# Serylthyrosine

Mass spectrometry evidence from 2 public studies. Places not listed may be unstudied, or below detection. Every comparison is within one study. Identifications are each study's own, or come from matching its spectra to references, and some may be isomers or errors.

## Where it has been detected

- blood plasma (Homo sapiens) [1 study]
- blood serum (Homo sapiens) [1 study]
- fruit (Phoenix dactylifera) [1 study]